== rplR 50S ribosomal protein L18 in Aggregatibacter aphrophilus ==

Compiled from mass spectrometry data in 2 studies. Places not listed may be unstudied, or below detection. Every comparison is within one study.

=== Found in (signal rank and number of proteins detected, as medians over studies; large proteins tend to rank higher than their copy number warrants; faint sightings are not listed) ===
* cultured cells [no. 150 of 1600 (1 study)]
* HGEK-16 gingival keratinocytes (Homo sapiens with Aggregatibacter aphrophilus) [no. 1300 of 3300 (1 study)]
* HGEK-16 gingival keratinocytes (Homo sapiens with Aggregatibacter aphrophilus with Aggregatibacter actinomycetemcomitans) [no. 2000 of 3300 (1 study)]

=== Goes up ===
* immortalized human gingival keratinocyte HGEK-16 cells | HK83 Δhcp vs wild-type HK83, both with A. actinomycetemcomitans JP2 | 3.3-fold (n=6)
* immortalized human gingival keratinocyte HGEK-16 cells | HK83 Δtle5 Δglh vs wild-type HK83, both with A. actinomycetemcomitans JP2 | 4.6-fold (n=6)